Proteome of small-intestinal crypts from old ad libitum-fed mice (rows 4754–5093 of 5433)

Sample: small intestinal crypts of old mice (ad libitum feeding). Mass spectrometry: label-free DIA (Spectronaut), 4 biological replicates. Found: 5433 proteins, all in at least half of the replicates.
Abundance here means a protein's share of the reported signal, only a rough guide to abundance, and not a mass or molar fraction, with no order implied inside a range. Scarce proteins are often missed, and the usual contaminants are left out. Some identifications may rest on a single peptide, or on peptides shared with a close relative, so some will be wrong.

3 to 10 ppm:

| Gene | Protein name |
| --- | --- |
| Abcc1 | Multidrug resistance-associated protein 1 |
| Abhd17b | Alpha/beta hydrolase domain-containing protein 17B |
| Abhd2 | Monoacylglycerol lipase ABHD2 |
| Abhd4 | (Lyso)-N-acylphosphatidylethanolamine lipase |
| Acp3 | Prostatic acid phosphatase |
| Adat2 | tRNA-specific adenosine deaminase 2 |
| Agap1 | Arf-GAP with GTPase, ANK repeat and PH domain-containing protein 1 |
| Akr1b8 | Aldose reductase-related protein 2 |
| Ankle2 | Ankyrin repeat and LEM domain-containing protein 2 |
| Ap1m1 | AP-1 complex subunit mu-1 |
| Appl1 | DCC-interacting protein 13-alpha |
| Appl2 | DCC-interacting protein 13-beta |
| Arhgap31 | Rho GTPase-activating protein 31 |
| Arhgap32 | Rho GTPase-activating protein 32 |
| Arhgef2 | Rho guanine nucleotide exchange factor 2 |
| Armc6 | Armadillo repeat-containing protein 6 |
| Arsa | Arylsulfatase A |
| Ascc2 | Activating signal cointegrator 1 complex subunit 2 |
| Asf1b | Histone chaperone ASF1B |
| Atad2 | ATPase family AAA domain-containing protein 2 |
| Atf7ip | Activating transcription factor 7-interacting protein 1 |
| Atg7 | Ubiquitin-like modifier-activating enzyme ATG7 |
| Atp13a3 | Polyamine-transporting ATPase 13A3 |
| Atp6ap1 | V-type proton ATPase subunit S1 |
| Atxn3 | Ataxin-3 |
| Bad | Bcl2-associated agonist of cell death |
| Basp1 | Brain acid soluble protein 1 |
| Bcar3 | Breast cancer anti-estrogen resistance protein 3 homolog |
| Bcl10 | B-cell lymphoma/leukemia 10 |
| Birc5 | Baculoviral IAP repeat-containing protein 5 |
| Bod1l | Biorientation of chromosomes in cell division protein 1-like 1 |
| Bpgm | Bisphosphoglycerate mutase |
| Brd3 | Bromodomain-containing protein 3 |
| Ca13 | Carbonic anhydrase 13 |
| Camk2g | Calcium/calmodulin-dependent protein kinase type II subunit gamma |
| Camlg | Guided entry of tail-anchored proteins factor CAMLG |
| Cbfb | Core-binding factor subunit beta |
| Cc2d1a | Coiled-coil and C2 domain-containing protein 1A |
| Cc2d1b | Coiled-coil and C2 domain-containing protein 1B |
| Ccdc89 | Coiled-coil domain-containing protein 89 |
| Cdc23 | Cell division cycle protein 23 homolog |
| Cdc34 | Ubiquitin-conjugating enzyme E2 R1 |
| Cdk7 | Cyclin-dependent kinase 7 |
| Cenpc | Centromere protein C |
| Cep55 | Centrosomal protein of 55 kDa |
| Cgas | Cyclic GMP-AMP synthase |
| Cggbp1 | CGG triplet repeat-binding protein 1 |
| Champ1 | Chromosome alignment-maintaining phosphoprotein 1 |
| Chkb | Choline/ethanolamine kinase |
| Chrac1 | Chromatin accessibility complex protein 1 |
| Cks2 | Cyclin-dependent kinases regulatory subunit 2 |
| Cldn2 | Claudin-2 |
| Clip1 | CAP-Gly domain-containing linker protein 1 |
| Cnep1r1 | Nuclear envelope phosphatase-regulatory subunit 1 |
| Cog2 | Conserved oligomeric Golgi complex subunit 2 |
| Commd1 | COMM domain-containing protein 1 |
| Cops7a | COP9 signalosome complex subunit 7a |
| Cops9 | COP9 signalosome complex subunit 9 |
| Ctbs | Di-N-acetylchitobiase |
| Ctsl | Procathepsin L |
| Ctu2 | Cytoplasmic tRNA 2-thiolation protein 2 |
| Cul3 | Cullin-3 |
| Cyb561d2 | Transmembrane reductase CYB561D2 |
| Dbr1 | Lariat debranching enzyme |
| Dcaf1 | DDB1- and CUL4-associated factor 1 |
| Dclk1 | Serine/threonine-protein kinase DCLK1 |
| Dcp1a | mRNA-decapping enzyme 1A |
| Ddhd2 | Triacylglycerol hydrolase DDHD2 |
| Ddx10 | Probable ATP-dependent RNA helicase DDX10 |
| Ddx24 | ATP-dependent RNA helicase DDX24 |
| Ddx49 | Probable ATP-dependent RNA helicase DDX49 |
| Ddx52 | Probable ATP-dependent RNA helicase DDX52 |
| Ddx56 | Probable ATP-dependent RNA helicase DDX56 |
| Dgcr8 | Microprocessor complex subunit DGCR8 |
| Dhrs13 | Dehydrogenase/reductase SDR family member 13 |
| Dis3l2 | DIS3-like exonuclease 2 |
| Dmac2 | Distal membrane-arm assembly complex protein 2 |
| Dnajc17 | DnaJ homolog subfamily C member 17 |
| Dnajc22 | DnaJ homolog subfamily C member 22 |
| Dock8 | Dedicator of cytokinesis protein 8 |
| Dohh | Deoxyhypusine hydroxylase |
| Dph2 | 2-(3-amino-3-carboxypropyl)histidine synthase subunit 2 |
| Dram2 | DNA damage-regulated autophagy modulator protein 2 |
| Drap1 | Dr1-associated corepressor |
| Egfr | Epidermal growth factor receptor |
| Eloa | Elongin-A |
| Elp4 | Elongator complex protein 4 |
| Ep300 | Histone acetyltransferase p300 |
| Ercc6l | DNA excision repair protein ERCC-6-like |
| Exoc2 | Exocyst complex component 2 |
| Fam114a1 | Protein Noxp20 |
| Fbxo28 | F-box only protein 28 |
| Fbxo3 | F-box only protein 3 |
| Fhl1 | Four and a half LIM domains protein 1 |
| Flvcr1 | Choline/ethanolamine transporter FLVCR1 |
| Foxa3 | Hepatocyte nuclear factor 3-gamma |
| Fsaf1 | 40S small subunit processome assembly factor 1 |
| Fsd1l | FSD1-like protein |
| Galt | Galactose-1-phosphate uridylyltransferase |
| Gatd1 | Glutamine amidotransferase-like class 1 domain-containing protein 1 |
| Gjb3 | Gap junction beta-3 protein |
| Gnl2 | Nucleolar GTP-binding protein 2 |
| Gpatch1 | G patch domain-containing protein 1 |
| Gpr107 | Protein GPR107 |
| Gprin3 | G protein-regulated inducer of neurite outgrowth 3 |
| Gpx3 | Glutathione peroxidase 3 |
| Gramd1c | Protein Aster-C |
| Gria2 | Glutamate receptor 2 |
| Gtf2e1 | General transcription factor IIE subunit 1 |
| Hacl1 | 2-hydroxyacyl-CoA lyase 1 |
| Hdac6 | Protein deacetylase HDAC6 |
| Heatr3 | HEAT repeat-containing protein 3 |
| Helb | DNA helicase B |
| Herpud1 | Homocysteine-responsive endoplasmic reticulum-resident ubiquitin-like domain member 1 protein |
| Hmga2 | High mobility group protein HMGI-C |
| Homer2 | Homer protein homolog 2 |
| Hycc2 | Hyccin 2 |
| Icmt | Protein-S-isoprenylcysteine O-methyltransferase |
| Ift22 | Intraflagellar transport protein 22 homolog |
| Igkv12-41 | Immunoglobulin kappa chain variable 12-41 |
| Ing3 | Inhibitor of growth protein 3 |
| Ino80 | Chromatin-remodeling ATPase INO80 |
| Inpp1 | Inositol polyphosphate 1-phosphatase |
| Ints10 | Integrator complex subunit 10 |
| Ints12 | Integrator complex subunit 12 |
| Ints4 | Integrator complex subunit 4 |
| Ints5 | Integrator complex subunit 5 |
| Ipo11 | Importin-11 |
| Irf2 | Interferon regulatory factor 2 |
| Itsn2 | Intersectin-2 |
| Jak1 | Tyrosine-protein kinase JAK1 |
| Jmjd8 | JmjC domain-containing protein 8 |
| Kcmf1 | E3 ubiquitin-protein ligase KCMF1 |
| Kctd10 | BTB/POZ domain-containing adapter for CUL3-mediated RhoA degradation protein 3 |
| Kdf1 | Keratinocyte differentiation factor 1 |
| Kdm3b | Lysine-specific demethylase 3B |
| Kiaa1671 | Uncharacterized protein KIAA1671 |
| Kif15 | Kinesin-like protein KIF15 |
| Kif20a | Kinesin-like protein KIF20A |
| Kif23 | Kinesin-like protein KIF23 |
| Kif2c | Kinesin-like protein KIF2C |
| Kifc1 | Kinesin-like protein KIFC1 |
| Klf13 | Krueppel-like factor 13 |
| Klf3 | Krueppel-like factor 3 |
| Klhdc4 | Kelch domain-containing protein 4 |
| Lgals8 | Galectin-8 |
| Lgr4 | Leucine-rich repeat-containing G-protein coupled receptor 4 |
| Lipt1 | Lipoyl amidotransferase LIPT1, mitochondrial |
| Llgl1 | Lethal(2) giant larvae protein homolog 1 |
| Ltn1 | E3 ubiquitin-protein ligase listerin |
| Lztfl1 | Leucine zipper transcription factor-like protein 1 |
| Magi3 | Membrane-associated guanylate kinase, WW and PDZ domain-containing protein 3 |
| Mapk9 | Mitogen-activated protein kinase 9 |
| Mark3 | MAP/microtubule affinity-regulating kinase 3 |
| Mau2 | MAU2 chromatid cohesion factor homolog |
| Mbp | Myelin basic protein |
| Me1 | NADP-dependent malic enzyme |
| Med12 | Mediator of RNA polymerase II transcription subunit 12 |
| Med15 | Mediator of RNA polymerase II transcription subunit 15 |
| Med20 | Mediator of RNA polymerase II transcription subunit 20 |
| Med23 | Mediator of RNA polymerase II transcription subunit 23 |
| Mepce | 7SK snRNA methylphosphate capping enzyme |
| Metap1d | Methionine aminopeptidase 1D, mitochondrial |
| Mettl1 | tRNA (guanine-N(7)-)-methyltransferase |
| Mettl15 | 12S rRNA N(4)-cytidine methyltransferase METTL15 |
| Mettl16 | RNA N(6)-adenosine-methyltransferase METTL16 |
| Mettl3 | N(6)-adenosine-methyltransferase catalytic subunit METTL3 |
| Mfge8 | Lactadherin |
| Mfsd6 | Major facilitator superfamily domain-containing protein 6 |
| Mib1 | E3 ubiquitin-protein ligase MIB1 |
| Mkln1 | Muskelin |
| Mon2 | Protein MON2 homolog |
| Morf4l1 | Mortality factor 4-like protein 1 |
| Mospd2 | Motile sperm domain-containing protein 2 |
| Mppe1 | Metallophosphoesterase 1 |
| Msl1 | Male-specific lethal 1 homolog |
| Mtf2 | Metal-response element-binding transcription factor 2 |
| Muc4 | Mucin-4 |
| Mul1 | Mitochondrial ubiquitin ligase activator of NFKB 1 |
| Mvb12a | Multivesicular body subunit 12A |
| Myorg | Myogenesis-regulating glycosidase |
| Naa35 | N-alpha-acetyltransferase 35, NatC auxiliary subunit |
| Nadk | NAD kinase |
| Naf1 | H/ACA ribonucleoprotein complex non-core subunit NAF1 |
| Nagpa | N-acetylglucosamine-1-phosphodiester alpha-N-acetylglucosaminidase |
| Ncaph2 | Condensin-2 complex subunit H2 |
| Nfia | Nuclear factor 1 A-type |
| Ngrn | Neugrin |
| Nisch | Nischarin |
| Nkiras2 | NF-kappa-B inhibitor-interacting Ras-like protein 2 |
| Nme4 | Nucleoside diphosphate kinase, mitochondrial |
| Nos2 | Nitric oxide synthase, inducible |
| Nrbp1 | Nuclear receptor-binding protein |
| Nsd2 | Histone-lysine N-methyltransferase NSD2 |
| Nt5c2 | Cytosolic purine 5'-nucleotidase |
| Nt5c3b | 7-methylguanosine phosphate-specific 5'-nucleotidase |
| Nts | Neurotensin/neuromedin N |
| Optn | Optineurin |
| Osbpl3 | Oxysterol-binding protein-related protein 3 |
| Oxld1 | Oxidoreductase-like domain-containing protein 1 |
| P01644 | Ig kappa chain V-V region HP R16.7 |
| P01746 | Ig heavy chain V region 93G7 |
| Pag1 | Phosphoprotein associated with glycosphingolipid-enriched microdomains 1 |
| Patl1 | Protein PAT1 homolog 1 |
| Paxip1 | PAX-interacting protein 1 |
| Pcif1 | mRNA (2'-O-methyladenosine-N(6)-)-methyltransferase |
| Pde5a | cGMP-specific 3',5'-cyclic phosphodiesterase |
| Pdia2 | Protein disulfide-isomerase A2 |
| Pdpr | Pyruvate dehydrogenase phosphatase regulatory subunit, mitochondrial |
| Pdss1 | All trans-polyprenyl-diphosphate synthase PDSS1 |
| Pgs1 | CDP-diacylglycerol--glycerol-3-phosphate 3-phosphatidyltransferase, mitochondrial |
| Phf10 | PHD finger protein 10 |
| Phldb1 | Pleckstrin homology-like domain family B member 1 |
| Pik3r4 | Phosphoinositide 3-kinase regulatory subunit 4 |
| Pinx1 | PIN2/TERF1-interacting telomerase inhibitor 1 |
| Pip4p1 | Type 1 phosphatidylinositol 4,5-bisphosphate 4-phosphatase |
| Pip4p2 | Type 2 phosphatidylinositol 4,5-bisphosphate 4-phosphatase |
| Pkp4 | Plakophilin-4 |
| Plpp2 | Phospholipid phosphatase 2 |
| Pou2f1 | POU domain, class 2, transcription factor 1 |
| Ppfibp2 | Liprin-beta-2 |
| Ppp1r12c | Protein phosphatase 1 regulatory subunit 12C |
| Ppp1r14d | Protein phosphatase 1 regulatory subunit 14D |
| Ppp1r21 | Protein phosphatase 1 regulatory subunit 21 |
| Ppp4r1 | Serine/threonine-protein phosphatase 4 regulatory subunit 1 |
| Prmt3 | Protein arginine N-methyltransferase 3 |
| Prom1 | Prominin-1 |
| Prpf38b | Pre-mRNA-splicing factor 38B |
| Psmd5 | 26S proteasome non-ATPase regulatory subunit 5 |
| Psme3ip1 | PSME3-interacting protein |
| Pstpip2 | Proline-serine-threonine phosphatase-interacting protein 2 |
| Ptdss2 | Phosphatidylserine synthase 2 |
| Ptprc | Receptor-type tyrosine-protein phosphatase C |
| Pus10 | tRNA pseudouridine synthase Pus10 |
| Pwp2 | Periodic tryptophan protein 2 homolog |
| Q5XFZ0 | UPF0711 protein C18orf21 homolog |
| Q91Z58 | Uncharacterized protein C6orf132 homolog |
| Q922M7 | Ashwin |
| Q9CYI0 | Protein Njmu-R1 |
| Q9D7E4 | UPF0449 protein C19orf25 homolog |
| Rab11fip3 | Rab11 family-interacting protein 3 |
| Rab32 | Ras-related protein Rab-32 |
| Rabgap1 | Rab GTPase-activating protein 1 |
| Rbm38 | RNA-binding protein 38 |
| Reg3a | Regenerating islet-derived protein 3-alpha |
| Relch | RAB11-binding protein RELCH |
| Rexo4 | RNA exonuclease 4 |
| Ripk1 | Receptor-interacting serine/threonine-protein kinase 1 |
| Rmnd5a | E3 ubiquitin-protein ligase RMND5A |
| Rpf1 | Ribosome production factor 1 |
| Rprd2 | Regulation of nuclear pre-mRNA domain-containing protein 2 |
| Rptor | Regulatory-associated protein of mTOR |
| Rpusd3 | Mitochondrial mRNA pseudouridine synthase Rpusd3 |
| Rpusd4 | Pseudouridylate synthase RPUSD4, mitochondrial |
| Rtf2 | Replication termination factor 2 |
| Rwdd1 | RWD domain-containing protein 1 |
| Saraf | Store-operated calcium entry-associated regulatory factor |
| Saysd1 | SAYSvFN domain-containing protein 1 |
| Scoc | Short coiled-coil protein |
| Scyl1 | N-terminal kinase-like protein |
| Sdhaf4 | Succinate dehydrogenase assembly factor 4, mitochondrial |
| Senp7 | Sentrin-specific protease 7 |
| Septin10 | Septin-10 |
| Setd2 | Histone-lysine N-methyltransferase SETD2 |
| Sfr1 | Swi5-dependent recombination DNA repair protein 1 homolog |
| Sft2d2 | Vesicle transport protein SFT2B |
| Sil1 | Nucleotide exchange factor SIL1 |
| Sirt1 | NAD-dependent protein deacetylase sirtuin-1 |
| Sirt7 | NAD-dependent protein deacetylase sirtuin-7 |
| Slc1a1 | Excitatory amino acid transporter 3 |
| Slc1a4 | Neutral amino acid transporter A |
| Slc25a42 | Mitochondrial coenzyme A transporter SLC25A42 |
| Slc5a9 | Sodium/glucose cotransporter 4 |
| Slco3a1 | Solute carrier organic anion transporter family member 3A1 |
| Smarca2 | SWI/SNF-related matrix-associated actin-dependent regulator of chromatin subfamily A member 2 |
| Smyd5 | Protein-lysine N-trimethyltransferase SMYD5 |
| Snx18 | Sorting nexin-18 |
| Sowahb | Ankyrin repeat domain-containing protein SOWAHB |
| Sp3 | Transcription factor Sp3 |
| Specc1l | Cytospin-A |
| Spen | Msx2-interacting protein |
| Ssbp2/Ssbp3 | Single-stranded DNA-binding protein 2 |
| Stag1 | Cohesin subunit SA-1 |
| Stn1 | CST complex subunit STN1 |
| Suds3 | Sin3 histone deacetylase corepressor complex component SDS3 |
| Sun2 | SUN domain-containing protein 2 |
| Taf9 | Transcription initiation factor TFIID subunit 9 |
| Tax1bp1 | Tax1-binding protein 1 homolog |
| Tbc1d10a | TBC1 domain family member 10A |
| Tbc1d13 | TBC1 domain family member 13 |
| Tbc1d5 | TBC1 domain family member 5 |
| Tbx3 | T-box transcription factor TBX3 |
| Terf2 | Telomeric repeat-binding factor 2 |
| Thap4 | Peroxynitrite isomerase THAP4 |
| Timm17a | Mitochondrial import inner membrane translocase subunit Tim17-A |
| Tmcc1 | Transmembrane and coiled-coil domains protein 1 |
| Tmem102 | Transmembrane protein 102 |
| Tmem167a | Protein kish-A |
| Tmem208 | Transmembrane protein 208 |
| Tmem209 | Transmembrane protein 209 |
| Tmprss2 | Transmembrane protease serine 2 |
| Tnpo2 | Transportin-2 |
| Tnrc6b | Trinucleotide repeat-containing gene 6B protein |
| Tom1l1 | TOM1-like protein 1 |
| Top3b | DNA topoisomerase 3-beta-1 |
| Tp53bp1 | TP53-binding protein 1 |
| Tp53rkb | EKC/KEOPS complex subunit Tp53rkb |
| Tpx2 | Targeting protein for Xklp2 |
| Tram1 | Translocating chain-associated membrane protein 1 |
| Trappc10 | Trafficking protein particle complex subunit 10 |
| Trim33 | E3 ubiquitin-protein ligase TRIM33 |
| Trmt1 | tRNA (guanine(26)-N(2))-dimethyltransferase |
| Tspan7 | Tetraspanin-7 |
| Ttc39a | Tetratricopeptide repeat protein 39A |
| Ttc9c | Tetratricopeptide repeat protein 9C |
| Ttr | Transthyretin |
| Tubb6 | Tubulin beta-6 chain |
| Tubgcp2 | Gamma-tubulin complex component 2 |
| Txnl4a | Thioredoxin-like protein 4A |
| Ube2j2 | Ubiquitin-conjugating enzyme E2 J2 |
| Ugt2b17 | UDP-glucuronosyltransferase 2B17 |
| Urb1 | Nucleolar pre-ribosomal-associated protein 1 |
| Usp12 | Ubiquitin carboxyl-terminal hydrolase 12 |
| Usp43 | Ubiquitin carboxyl-terminal hydrolase 43 |
| Usp48 | Ubiquitin carboxyl-terminal hydrolase 48 |
| Usp8 | Ubiquitin carboxyl-terminal hydrolase 8 |
| Vcpip1 | Deubiquitinating protein VCPIP1 |
| Washc2 | WASH complex subunit 2 |
| Washc4 | WASH complex subunit 4 |
| Wbp4 | WW domain-binding protein 4 |
| Xrn1 | 5'-3' exoribonuclease 1 |
| Yif1b | Protein YIF1B |
| Ythdf1 | YTH domain-containing family protein 1 |
| Zdhhc5 | Palmitoyltransferase ZDHHC5 |
| Zfp36l2 | mRNA decay activator protein ZFP36L2 |
| Zfp82 | Zinc finger protein 82 |
| Zfx | Zinc finger X-chromosomal protein |
| Zfyve19 | Abscission/NoCut checkpoint regulator |
| Znf143/Znf76 | Zinc finger protein 143 |
| Znf22 | Zinc finger protein 22 |